# ileS – Isoleucine--tRNA ligase, Zymomonas mobilis

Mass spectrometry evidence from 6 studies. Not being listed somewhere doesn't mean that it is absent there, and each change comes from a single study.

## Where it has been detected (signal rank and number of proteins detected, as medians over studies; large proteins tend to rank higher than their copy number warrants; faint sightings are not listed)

- cultured cells; rank 110 of 1500 (6 studies, 77 to 150)

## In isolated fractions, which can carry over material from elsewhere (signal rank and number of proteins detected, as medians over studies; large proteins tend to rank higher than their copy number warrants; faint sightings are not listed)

- cultured cells, culture medium; rank 120 of 1200 (1 study)

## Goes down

- cellobiose-adapted growth vs glucose growth, in cell pellets of Zymomonas mobilis ZM4 expressing Caulobacter crescentus glycosyl hydrolase GH3: 1.5-fold (n=3)
- cellobiose-adapted growth vs glucose growth, in extracellular fraction (culture supernatant) of Zymomonas mobilis ZM4 expressing Caulobacter crescentus glycosyl hydrolase GH3: 2.3-fold (n=3)
- sucrose-adapted growth vs glucose growth, in extracellular fraction (culture supernatant) of Zymomonas mobilis ZM4 expressing Caulobacter crescentus glycosyl hydrolase GH3: 1.9-fold (n=3)